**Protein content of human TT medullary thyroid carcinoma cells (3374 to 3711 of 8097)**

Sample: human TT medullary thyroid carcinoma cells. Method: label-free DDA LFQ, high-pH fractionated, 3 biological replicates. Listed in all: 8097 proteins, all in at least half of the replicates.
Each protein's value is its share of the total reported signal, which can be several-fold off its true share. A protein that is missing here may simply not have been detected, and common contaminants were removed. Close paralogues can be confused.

* GPX7: 34 ppm
* ATP2B4: 34 ppm
* PAX7: 34 ppm
* CERS6: 34 ppm
* GOSR2: 34 ppm
* MRPL22: 34 ppm
* DGAT1: 34 ppm
* MYT1: 34 ppm
* SEL1L3: 34 ppm
* XPR1: 34 ppm
* VAMP5: 34 ppm
* KPNA6: 34 ppm
* MRPS14: 34 ppm
* ARFIP2: 34 ppm
* HMGCS1: 34 ppm
* ZDHHC5: 34 ppm
* ACAD8: 34 ppm
* ZC3H13: 34 ppm
* PNPLA8: 34 ppm
* MYLK: 34 ppm
* RB1: 34 ppm
* PKP4: 34 ppm
* UBL4A: 34 ppm
* RCC1L: 34 ppm
* MRPL27: 34 ppm
* BRCC3: 34 ppm
* PPIF: 34 ppm
* TAPBPL: 34 ppm
* PPIG: 34 ppm
* PTGR2: 34 ppm
* HELLS: 34 ppm
* PRKACG: 34 ppm
* ILK: 34 ppm
* SMNDC1: 34 ppm
* MOB4: 34 ppm
* EMSY: 34 ppm
* ALDH1A3: 34 ppm
* TAF4: 34 ppm
* BDH1: 34 ppm
* GDPD1: 34 ppm
* PPIL3: 34 ppm
* ZMYM3: 34 ppm
* COQ6: 34 ppm
* BIN1: 34 ppm
* FIS1: 34 ppm
* PODXL: 34 ppm
* HKDC1: 34 ppm
* SMYD3: 34 ppm
* SLC35E1: 34 ppm
* SQSTM1: 34 ppm
* IVNS1ABP: 33 ppm
* CWC22: 33 ppm
* RNF214: 33 ppm
* HMGCR: 33 ppm
* SPATS2L: 33 ppm
* TACC1: 33 ppm
* BCKDHB: 33 ppm
* PATJ: 33 ppm
* DERL1: 33 ppm
* FRYL: 33 ppm
* SLMAP: 33 ppm
* MYL6B: 33 ppm
* POLR1B: 33 ppm
* FNBP4: 33 ppm
* GTF3C2: 33 ppm
* DIS3L2: 33 ppm
* SRC: 33 ppm
* ST8SIA3: 33 ppm
* ZNF687: 33 ppm
* GNAQ: 33 ppm
* SRCIN1: 33 ppm
* CYBC1: 33 ppm
* EXOSC6: 33 ppm
* RPAP1: 33 ppm
* NIBAN2: 33 ppm
* MED24: 33 ppm
* INTS10: 33 ppm
* UBE2J1: 33 ppm
* PHF5A: 33 ppm
* SDF2: 33 ppm
* ERVFC1: 33 ppm
* ZZEF1: 33 ppm
* TRMT6: 33 ppm
* NUP43: 33 ppm
* TMEM68: 33 ppm
* ATP11C: 33 ppm
* MIOS: 33 ppm
* CCDC50: 33 ppm
* MAGEC2: 33 ppm
* LUZP1: 33 ppm
* ALDH1B1: 33 ppm
* BAZ2B: 33 ppm
* SLC27A4: 33 ppm
* RGS12: 33 ppm
* MRPS18B: 33 ppm
* NUDT9: 33 ppm
* VWA5B2: 33 ppm
* GALNT10: 33 ppm
* NCBP3: 33 ppm
* LRWD1: 33 ppm
* UBR1: 33 ppm
* GID8: 33 ppm
* PAX9: 32 ppm
* EPHX2: 32 ppm
* CNOT9: 32 ppm
* NUDCD2: 32 ppm
* ITM2B: 32 ppm
* AP3S1: 32 ppm
* MANEAL: 32 ppm
* CHN2: 32 ppm
* PPIL1: 32 ppm
* ELMO1: 32 ppm
* NDUFA2: 32 ppm
* HMG20A: 32 ppm
* POLR2G: 32 ppm
* RPE: 32 ppm
* FAR1: 32 ppm
* MRPS18A: 32 ppm
* TMEM132A: 32 ppm
* NDUFAF5: 32 ppm
* NCBP2AS2: 32 ppm
* PELO: 32 ppm
* ABRAXAS2: 32 ppm
* SETD7: 32 ppm
* SNRPG/SNRPGP15: 32 ppm
* CHMP1A: 32 ppm
* NOP16: 32 ppm
* TPRKB: 32 ppm
* ATP5MJ: 32 ppm
* MVK: 32 ppm
* PHYHIPL: 32 ppm
* PALLD: 32 ppm
* GATB: 32 ppm
* TMCC3: 32 ppm
* TRIM24: 32 ppm
* SLC8A2: 32 ppm
* DMAC1: 32 ppm
* MAN1C1: 32 ppm
* PHF2: 32 ppm
* ARIH1: 32 ppm
* HGH1: 32 ppm
* MED4: 32 ppm
* CDK9: 32 ppm
* SEPTIN8: 32 ppm
* PGM2L1: 32 ppm
* CCDC93: 32 ppm
* UBFD1: 32 ppm
* LARP4: 32 ppm
* MRI1: 32 ppm
* PPP6R1: 32 ppm
* SERINC1: 32 ppm
* UBE2L6: 32 ppm
* MCAM: 32 ppm
* APOBEC3B: 32 ppm
* WDR13: 32 ppm
* TIGAR: 32 ppm
* PROX1: 31 ppm
* MRPS26: 31 ppm
* PECR: 31 ppm
* DDX52: 31 ppm
* PRR36: 31 ppm
* GYS1: 31 ppm
* MRPS6: 31 ppm
* SMG8: 31 ppm
* CHMP6: 31 ppm
* UBE2C: 31 ppm
* CNBP: 31 ppm
* LYRM7: 31 ppm
* NEBL: 31 ppm
* MTA3: 31 ppm
* NSUN4: 31 ppm
* LYSMD2: 31 ppm
* UBE3B: 31 ppm
* DTD1: 31 ppm
* ITSN2: 31 ppm
* UCK2: 31 ppm
* SDR39U1: 31 ppm
* SLC7A8: 31 ppm
* TTC3: 31 ppm
* USP8: 31 ppm
* DAG1: 31 ppm
* TRIM21: 31 ppm
* HS2ST1: 31 ppm
* CDC23: 31 ppm
* ARSB: 31 ppm
* YIPF6: 31 ppm
* UPF2: 31 ppm
* TMEM167A: 31 ppm
* PCDH1: 31 ppm
* GPD1L: 31 ppm
* DLG3: 31 ppm
* TEX2: 31 ppm
* SRP19: 31 ppm
* LSG1: 31 ppm
* TAF7: 31 ppm
* TRAPPC11: 31 ppm
* SUPT4H1: 31 ppm
* ARMC6: 31 ppm
* TMEM59: 31 ppm
* EIF1B: 31 ppm
* AUH: 31 ppm
* VAMP4: 31 ppm
* GPR89B/GPR89A: 31 ppm
* MRPL53: 31 ppm
* UQCC1: 31 ppm
* SMG1: 31 ppm
* PPWD1: 31 ppm
* SGSH: 31 ppm
* RARS2: 30 ppm
* CAMK1D: 30 ppm
* BABAM2: 30 ppm
* TRPT1: 30 ppm
* NDUFS8: 30 ppm
* RPTOR: 30 ppm
* CALCOCO1: 30 ppm
* LUC7L: 30 ppm
* GLRX: 30 ppm
* CMTR1: 30 ppm
* NELFE: 30 ppm
* PEX6: 30 ppm
* BCCIP: 30 ppm
* PPIH: 30 ppm
* DBR1: 30 ppm
* SPC25: 30 ppm
* MAP7D1: 30 ppm
* PYCARD: 30 ppm
* SRGAP2: 30 ppm
* DBT: 30 ppm
* ZDHHC13: 30 ppm
* PPP1R37: 30 ppm
* EMC8: 30 ppm
* POLR1E: 30 ppm
* ARGLU1: 30 ppm
* RTN4IP1: 30 ppm
* MRPL2: 30 ppm
* NRM: 30 ppm
* QNG1: 30 ppm
* CCDC88A: 30 ppm
* ODR4: 30 ppm
* CAMK2G: 30 ppm
* RCL1: 30 ppm
* CERT1: 30 ppm
* CRTC1: 30 ppm
* MB: 30 ppm
* RPS6KA4: 30 ppm
* RAB27B: 30 ppm
* DDX49: 30 ppm
* ORC4: 30 ppm
* GTPBP3: 30 ppm
* PEG3: 30 ppm
* SAMD1: 30 ppm
* ORC2: 30 ppm
* HYPK: 30 ppm
* ACYP1: 29 ppm
* KIF2C: 29 ppm
* SNX25: 29 ppm
* TAOK1: 29 ppm
* PHC3: 29 ppm
* FN3KRP: 29 ppm
* MYO1E: 29 ppm
* RBM6: 29 ppm
* GXYLT1: 29 ppm
* MANSC1: 29 ppm
* GSTZ1: 29 ppm
* ATP6V1F: 29 ppm
* CIAO1: 29 ppm
* WIPI2: 29 ppm
* FKBP15: 29 ppm
* INSM1: 29 ppm
* COQ7: 29 ppm
* PCDHA10: 29 ppm
* SMPD3: 29 ppm
* FAM120B: 29 ppm
* SMAD2: 29 ppm
* PAXBP1: 29 ppm
* PITHD1: 29 ppm
* STRIP1: 29 ppm
* NOM1: 29 ppm
* AAK1: 29 ppm
* BACC1: 29 ppm
* DNASE2: 29 ppm
* STK32C: 29 ppm
* PKN1: 29 ppm
* TOE1: 29 ppm
* ARPP19: 29 ppm
* CCDC51: 29 ppm
* FOXRED1: 29 ppm
* SPAG7: 29 ppm
* KDR: 29 ppm
* TMOD1: 29 ppm
* TRIR: 29 ppm
* PPM1E: 29 ppm
* TNPO2: 29 ppm
* TMEM181: 29 ppm
* MCRIP1: 29 ppm
* ARHGEF16: 29 ppm
* GEMIN4: 29 ppm
* CHPF2: 29 ppm
* CIP2A: 29 ppm
* MLF2: 29 ppm
* PTPN2: 29 ppm
* DCAKD: 29 ppm
* SIN3B: 29 ppm
* CFAP20: 29 ppm
* NELFCD: 29 ppm
* MRPS28: 29 ppm
* MNAT1: 29 ppm
* RUNDC1: 29 ppm
* GNPTG: 29 ppm
* RBX1: 29 ppm
* VMP1: 29 ppm
* ZNF800: 29 ppm
* SBF1: 29 ppm
* CRYZL1: 29 ppm
* ATAD3B: 29 ppm
* YRDC: 29 ppm
* POLR2J/POLR2J3/POLR2J2: 29 ppm
* TAP1: 28 ppm
* PLXNA4: 28 ppm
* NDUFB5: 28 ppm
* UBQLN2: 28 ppm
* SURF1: 28 ppm
* CBLB: 28 ppm
* FLYWCH2: 28 ppm
* SEPTIN10: 28 ppm
* VPS41: 28 ppm
* FAM174A: 28 ppm
* TAF5: 28 ppm
* MRPS25: 28 ppm
* MRPL32: 28 ppm
* CARS2: 28 ppm
* KNTC1: 28 ppm
* PIN4: 28 ppm
* ASAP1: 28 ppm
* AFTPH: 28 ppm
* CCNK: 28 ppm
* PLXNA1: 28 ppm
* ZNF598: 28 ppm